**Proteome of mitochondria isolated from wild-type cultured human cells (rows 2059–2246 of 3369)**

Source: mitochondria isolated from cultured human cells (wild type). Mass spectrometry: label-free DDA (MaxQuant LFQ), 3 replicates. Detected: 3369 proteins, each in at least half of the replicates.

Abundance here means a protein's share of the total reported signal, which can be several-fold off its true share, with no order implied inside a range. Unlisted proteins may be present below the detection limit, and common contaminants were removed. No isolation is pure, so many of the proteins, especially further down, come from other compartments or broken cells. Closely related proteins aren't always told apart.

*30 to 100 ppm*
Gene name	Protein name	Annotated in
ABCD1	ATP-binding cassette sub-family D member 1	peroxisome and mitochondrion
ABHD16A	Phosphatidylserine lipase ABHD16A	membrane
ABHD17B	Alpha/beta hydrolase domain-containing protein 17B	cell membrane and recycling endosome membrane
ACOT7	Cytosolic acyl coenzyme A thioester hydrolase	cytoplasm and cytosol
ACP6	Lysophosphatidic acid phosphatase type 6	mitochondrion
ADAM9	Disintegrin and metalloproteinase domain-containing protein 9	cell membrane and secreted
AIMP2	Aminoacyl tRNA synthase complex-interacting multifunctional protein 2	cytoplasm and cytosol
AK1	Adenylate kinase isoenzyme 1	cytoplasm
ALAS1	5-aminolevulinate synthase, non-specific, mitochondrial	mitochondrion
ALG9	Alpha-1,2-mannosyltransferase ALG9	endoplasmic reticulum
AMFR	E3 ubiquitin-protein ligase AMFR	endoplasmic reticulum
ANGEL2	Protein angel homolog 2	
ANKFY1	Rabankyrin-5	cytoplasm and endosome membrane
ANKHD1	Ankyrin repeat and KH domain-containing protein 1	cytoplasm
ARHGEF2	Rho guanine nucleotide exchange factor 2	cytoplasm and cytoskeleton
ARL2	ADP-ribosylation factor-like protein 2	mitochondrion and cytoplasm
ARMC10	Armadillo repeat-containing protein 10	endoplasmic reticulum and mitochondrion
ARVCF	Splicing regulator ARVCF	cell junction and adherens junction
ATRN	Attractin	cell membrane and secreted
ATXN2L	Ataxin-2-like protein	membrane and cytoplasm
BLOC1S1	Biogenesis of lysosome-related organelles complex 1 subunit 1	mitochondrion and cytoplasm
BOLA2	BolA-like protein 2	cytoplasm and nucleus
CADM4	Cell adhesion molecule 4	membrane
CAMK2D	Calcium/calmodulin-dependent protein kinase type II subunit delta	cell membrane and sarcolemma
CARD19	Caspase recruitment domain-containing protein 19	nucleus and endoplasmic reticulum
CCDC124	Coiled-coil domain-containing protein 124	cytoplasm and cytoskeleton
CCDC134	Coiled-coil domain-containing protein 134	endoplasmic reticulum and secreted
CCDC90B	Coiled-coil domain-containing protein 90B, mitochondrial	mitochondrion
CCNY	Cyclin-Y	cell membrane and nucleus
CDC37	Hsp90 co-chaperone Cdc37	cytoplasm
CENPF	Centromere protein F	cytoplasm and perinuclear region
CHMP4B	Charged multivesicular body protein 4b	cytoplasm and cytosol
CHP1	Calcineurin B homologous protein 1	nucleus and cytoplasm
CHPF2	Chondroitin sulfate glucuronyltransferase	Golgi
CIT	Citron Rho-interacting kinase	cytoplasm
CKS1B	Cyclin-dependent kinases regulatory subunit 1	
CLN5	Bis(monoacylglycero)phosphate synthase CLN5	lysosome and membrane
COL18A1	Collagen alpha-1(XVIII) chain	secreted and extracellular space
COPA	Coatomer subunit alpha	cytoplasm and Golgi
CORO1B	Coronin-1B	cytoplasm and cytoskeleton
COX16	Cytochrome c oxidase assembly protein COX16 homolog, mitochondrial	mitochondrion
CPE	Carboxypeptidase E	cytoplasmic vesicle and secretory vesicle
CPS1	Carbamoyl-phosphate synthase [ammonia], mitochondrial	mitochondrion and nucleus
CPT1A	Carnitine O-palmitoyltransferase 1, liver isoform	mitochondrion
CSNK2B	Casein kinase II subunit beta	nucleus
CYFIP1	Cytoplasmic FMR1-interacting protein 1	cytoplasm and perinuclear region
CYRIB	CYFIP-related Rac1 interactor B	membrane and mitochondrion
DDAH1	N(G),N(G)-dimethylarginine dimethylaminohydrolase 1	
DEK	Protein DEK	nucleus
DGUOK	Deoxyguanosine kinase, mitochondrial	mitochondrion
DHRS2	Dehydrogenase/reductase SDR family member 2, mitochondrial	mitochondrion and nucleus
DNAJB1	DnaJ homolog subfamily B member 1	cytoplasm and nucleus
DNAJB12	DnaJ homolog subfamily B member 12	endoplasmic reticulum and nucleus
DNAJC7	DnaJ homolog subfamily C member 7	cytoplasm and nucleus
DNLZ	DNL-type zinc finger protein	mitochondrion
DYNC1LI1	Cytoplasmic dynein 1 light intermediate chain 1	cytoplasm and chromosome
EDC4	Enhancer of mRNA-decapping protein 4	cytoplasm and p-body
EFR3A	Protein EFR3 homolog A	cell membrane and cytoplasm
EIF2A	Eukaryotic translation initiation factor 2A	
EIF2S2	Eukaryotic translation initiation factor 2 subunit 2	cytoplasm and cytosol
EIF3J	Eukaryotic translation initiation factor 3 subunit J	cytoplasm
EIF4E	Eukaryotic translation initiation factor 4E	cytoplasm and p-body
ELOVL5	Very long chain fatty acid elongase 5	endoplasmic reticulum and cell projection
EPHA4	Ephrin type-A receptor 4	cell membrane and cell projection
EPHB4	Ephrin type-B receptor 4	cell membrane
ERGIC1	Endoplasmic reticulum-Golgi intermediate compartment protein 1	endoplasmic reticulum and Golgi
EXTL2	Exostosin-like 2	endoplasmic reticulum and secreted
FADS2	Acyl-CoA 6-desaturase	endoplasmic reticulum
FBXL20	F-box/LRR-repeat protein 20	cytoplasm
FNDC3A	Fibronectin type-III domain-containing protein 3A	Golgi
FNDC3B	Fibronectin type III domain-containing protein 3B	membrane
FUBP3	Far upstream element-binding protein 3	nucleus
GFER	FAD-linked sulfhydryl oxidase ALR	mitochondrion and cytoplasm
GGCX	Vitamin K-dependent gamma-carboxylase	endoplasmic reticulum
GHDC	GH3 domain-containing protein	endoplasmic reticulum and nucleus
GLE1	mRNA export factor GLE1	nucleus and cytoplasm
GPX8	Probable glutathione peroxidase 8	membrane
GRK6	G protein-coupled receptor kinase 6	membrane
HCFC1	Host cell factor 1	cytoplasm and nucleus
HEBP1	Heme-binding protein 1	cytoplasm
HP1BP3	Heterochromatin protein 1-binding protein 3	nucleus and chromosome
HRAS	GTPase HRas	cell membrane and Golgi
IQGAP3	Ras GTPase-activating-like protein IQGAP3	
JTB	Protein JTB	membrane and mitochondrion
LARS1	Leucine--tRNA ligase, cytoplasmic	cytoplasm
LGALS8	Galectin-8	cytoplasmic vesicle and cytoplasm
LGMN	Legumain	lysosome
LIMS1	LIM and senescent cell antigen-like-containing domain protein 1	cell junction and focal adhesion
LMAN2L	VIP36-like protein	endoplasmic reticulum and Golgi
LRRC47	Leucine-rich repeat-containing protein 47	
LSM14A	Protein LSM14 homolog A	cytoplasm and p-body
LUC7L3	Luc7-like protein 3	nucleus
LYRM2	LYR motif-containing protein 2	mitochondrion
MAPK1	Mitogen-activated protein kinase 1	cytoplasm and cytoskeleton
MARK2	Serine/threonine-protein kinase MARK2	cell membrane and cytoplasm
MCAM	Cell surface glycoprotein MUC18	membrane
METTL17	Ribosome assembly protein METTL17, mitochondrial	mitochondrion
MGARP	Protein MGARP	mitochondrion
MIA2	Melanoma inhibitory activity protein 2	endoplasmic reticulum
MOXD1	DBH-like monooxygenase protein 1	endoplasmic reticulum
MRI1	Methylthioribose-1-phosphate isomerase	nucleus and cytoplasm
MRM1	rRNA methyltransferase 1, mitochondrial	mitochondrion
MRS2	Magnesium transporter MRS2 homolog, mitochondrial	mitochondrion
MSH2	DNA mismatch repair protein Msh2	nucleus and chromosome
MSH6	DNA mismatch repair protein Msh6	nucleus and chromosome
MTFP1	Mitochondrial fission process protein 1	mitochondrion
MTNAP1	Mitochondrial nucleoid-associated protein 1	mitochondrion
MTRF1	Peptide chain release factor 1, mitochondrial	mitochondrion
MTRF1L	Peptide chain release factor 1-like, mitochondrial	mitochondrion
NARS1	Asparagine--tRNA ligase, cytoplasmic	cytoplasm
NCAPD2	Condensin complex subunit 1	nucleus and cytoplasm
NDFIP1	NEDD4 family-interacting protein 1	endosome membrane and Golgi
NECAP2	Adaptin ear-binding coat-associated protein 2	cytoplasmic vesicle and clathrin-coated vesicle membrane
NIT2	Omega-amidase NIT2	cytoplasm
NME3	Nucleoside diphosphate kinase 3	mitochondrion and cytoplasm
NME6	Nucleoside diphosphate kinase 6	
NPLOC4	Nuclear protein localization protein 4 homolog	cytoplasm and cytosol
NUP160	Nuclear pore complex protein Nup160	nucleus and nuclear pore complex
OMA1	Metalloendopeptidase OMA1, mitochondrial	mitochondrion
OSBPL9	Oxysterol-binding protein-related protein 9	late endosome membrane and Golgi
P3H2	Prolyl 3-hydroxylase 2	endoplasmic reticulum and sarcoplasmic reticulum
PAFAH1B1	Platelet-activating factor acetylhydrolase IB subunit beta	cytoplasm and cytoskeleton
PAPSS2	Bifunctional 3'-phosphoadenosine 5'-phosphosulfate synthase 2	
PDP1	[Pyruvate dehydrogenase [acetyl-transferring]]-phosphatase 1, mitochondrial	mitochondrion
PEX12	Peroxisome assembly protein 12	peroxisome
PIP4P1	Type 1 phosphatidylinositol 4,5-bisphosphate 4-phosphatase	late endosome membrane and lysosome
PITPNB	Phosphatidylinositol transfer protein beta isoform	Golgi and endoplasmic reticulum
PNPLA6	Patatin-like phospholipase domain-containing protein 6	endoplasmic reticulum
POLG2	DNA polymerase subunit gamma-2	mitochondrion
PPT2	Lysosomal thioesterase PPT2	lysosome
PRKRA	Interferon-inducible double-stranded RNA-dependent protein kinase activator A	cytoplasm and perinuclear region
PSEN2	Presenilin-2	endoplasmic reticulum and Golgi
PSMB4	Proteasome subunit beta type-4	cytoplasm and nucleus
PSMC2	26S proteasome regulatory subunit 7	cytoplasm
PSMD10	26S proteasome non-ATPase regulatory subunit 10	cytoplasm and nucleus
PSMD2	26S proteasome non-ATPase regulatory subunit 2	
PSPC1	Paraspeckle component 1	nucleus and nucleolus
QTRT1	Queuine tRNA-ribosyltransferase catalytic subunit 1	cytoplasm and mitochondrion
RAB12	Ras-related protein Rab-12	recycling endosome membrane and lysosome
RAB23	Ras-related protein Rab-23	cell membrane and cytoplasm
RAB2B	Ras-related protein Rab-2B	cell membrane and endoplasmic reticulum
RBFA	Putative ribosome-binding factor A, mitochondrial	mitochondrion
RECQL	ATP-dependent DNA helicase Q1	nucleus
RFC5	Replication factor C subunit 5	nucleus
RPA2	Replication protein A 32 kDa subunit	nucleus and pml body
RRM1	Ribonucleoside-diphosphate reductase large subunit	cytoplasm
SAR1A	Small COPII coat GTPase SAR1A	endoplasmic reticulum and Golgi
SAR1B	Small COPII coat GTPase SAR1B	endoplasmic reticulum and Golgi
SEC24A	Protein transport protein Sec24A	cytoplasmic vesicle and copii-coated vesicle membrane
SELENOO	Protein adenylyltransferase SelO, mitochondrial	mitochondrion
SEPTIN10	Septin-10	cytoplasm and cytoskeleton
SHC1	SHC-transforming protein 1	cytoplasm and cell junction
SIRT5	NAD-dependent protein deacylase sirtuin-5, mitochondrial	mitochondrion and cytoplasm
SLC12A7	Solute carrier family 12 member 7	cell membrane
SLC12A9	Solute carrier family 12 member 9	cell membrane and lysosome
SMC3	Structural maintenance of chromosomes protein 3	nucleus and chromosome
SNRPB/SNRPN	Small nuclear ribonucleoprotein-associated proteins B and B'	cytoplasm and cytosol
SNRPG/SNRPGP15	Small nuclear ribonucleoprotein G	cytoplasm and cytosol
SNX27	Sorting nexin-27	early endosome membrane and cytoplasm
SNX9	Sorting nexin-9	cytoplasmic vesicle membrane and cell membrane
SRP68	Signal recognition particle subunit SRP68	cytoplasm and nucleus
SRP72	Signal recognition particle subunit SRP72	cytoplasm and endoplasmic reticulum
SRSF9	Serine/arginine-rich splicing factor 9	nucleus
STRN	Striatin	cytoplasm and membrane
SUN2	SUN domain-containing protein 2	nucleus and endosome membrane
TCF25	Ribosome quality control complex subunit TCF25	nucleus and cytoplasm
TES	Testin	cytoplasm and cell junction
THRAP3	Thyroid hormone receptor-associated protein 3	nucleus and nucleoplasm
TIMM22	Mitochondrial import inner membrane translocase subunit Tim22	mitochondrion
TMEM14C	Transmembrane protein 14C	mitochondrion
TMEM165	Putative divalent cation/proton antiporter TMEM165	Golgi
TNFRSF10A	Tumor necrosis factor receptor superfamily member 10A	cell membrane and membrane raft
TNPO1	Transportin-1	cytoplasm and nucleus
TOR3A	Torsin-3A	cytoplasm and endoplasmic reticulum
TRMT112	Multifunctional methyltransferase subunit TRM112-like protein	nucleus and nucleoplasm
TRMT2B	tRNA (uracil-5-)-methyltransferase homolog B	mitochondrion
TTF2	Transcription termination factor 2	cytoplasm and nucleus
TUBB6	Tubulin beta-6 chain	cytoplasm and cytoskeleton
TXNDC15	Thioredoxin domain-containing protein 15	cell projection and cilium membrane
UBQLN1	Ubiquilin-1	cytoplasm and nucleus
UBXN1	UBX domain-containing protein 1	cytoplasm
UNC45A	Protein unc-45 homolog A	cytoplasm and perinuclear region
USP10	Ubiquitin carboxyl-terminal hydrolase 10	cytoplasm and nucleus
VANGL1	Vang-like protein 1	cell membrane
VARS1	Valine--tRNA ligase	
VPS13C	Intermembrane lipid transfer protein VPS13C	mitochondrion and lipid droplet
VPS33A	Vacuolar protein sorting-associated protein 33A	cytoplasmic vesicle and late endosome membrane
YRDC	Threonylcarbamoyl-AMP synthase	cytoplasm and mitochondrion